# Sus scrofa GPC4 (glypican 4)

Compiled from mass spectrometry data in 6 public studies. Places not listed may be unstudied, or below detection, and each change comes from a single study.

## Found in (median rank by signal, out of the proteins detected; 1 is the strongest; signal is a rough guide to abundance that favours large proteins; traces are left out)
granulosa cells [rank 770 of 4300 (1 study)]
left atrium [rank 1500 of 5200 (1 study)]
right atrium [rank 1800 of 5200 (1 study)]
anterior pituitary cells [rank 3200 of 6400 (1 study)]
right ventricle [rank 3300 of 5000 (1 study)]
pituitary gland [rank 4100 of 6400 (1 study)]
lung [rank 4000 of 6100 (1 study)]
pancreas [rank 4200 of 6000 (1 study)]

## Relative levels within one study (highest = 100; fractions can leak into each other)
left atrium 100, right atrium 68, right ventricle 13, left ventricle 7

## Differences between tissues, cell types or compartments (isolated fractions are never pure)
left atrium vs left ventricle [heart tissue biopsies of pigs]: 14x higher (n=3)
right atrium vs right ventricle [heart tissue biopsies of pigs]: 5x higher (n=3)